== Es1 protein (ES1), Bos taurus ==

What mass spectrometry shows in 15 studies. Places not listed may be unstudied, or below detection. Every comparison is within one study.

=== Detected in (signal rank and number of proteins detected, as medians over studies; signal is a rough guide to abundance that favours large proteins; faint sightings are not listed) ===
• sperm — rank 290 of 1700 (3 studies, 260 to 520)
• anterior pituitary — rank 490 of 3800 (1 study)
• skeletal muscle — rank 280 of 940 (1 study)
• cumulus cells — rank 450 of 2100 (1 study)
• testis — rank 790 of 4400 (1 study)
• rumen epithelium — rank 750 of 3000 (1 study)
• longissimus thoracis muscle — rank 370 of 600 (1 study)
• oocytes — rank 560 of 840 (1 study)
• corpus luteum — rank 850 of 1700 (1 study)
• MDBK cells (Bos taurus with Caprine alphaherpesvirus 1) — rank 2100 of 3100 (1 study)

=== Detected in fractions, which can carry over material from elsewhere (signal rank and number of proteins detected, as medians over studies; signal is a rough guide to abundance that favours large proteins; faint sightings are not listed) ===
• heart, mitochondria — rank 120 of 3500 (1 study)
• liver, membranes — rank 130 of 1000 (1 study)
• ovarian cortex, decellularized extracellular matrix — rank 240 of 1900 (1 study)
• oviduct, decellularized extracellular matrix — rank 320 of 2500 (1 study)
• endometrium, decellularized extracellular matrix — rank 310 of 1900 (1 study)
• ovarian medulla, decellularized extracellular matrix — rank 350 of 2200 (1 study)

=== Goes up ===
• estrous cycle day 8-12 vs day 5-7, in corpus luteum of German Fleckvieh dairy cows: 3.9× (n=8)

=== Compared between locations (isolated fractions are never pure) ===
• ovarian cortex vs ovarian medulla, in Bos taurus decellularized extracellular matrix: 1.7× higher (n=10)